# Surf1 – SURF1-like protein in Drosophila melanogaster

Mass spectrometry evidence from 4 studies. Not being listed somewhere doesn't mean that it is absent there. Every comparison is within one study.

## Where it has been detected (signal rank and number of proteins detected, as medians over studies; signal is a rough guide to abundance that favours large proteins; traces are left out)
  head: #3300 of 5800 (2 studies, 3200 to 3400)
  testis: #3500 of 5700 (1 study)

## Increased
  P. entomophila infection (16 h) vs uninfected — dissected guts of adult female Drosophila melanogaster — 1.6x (n=5)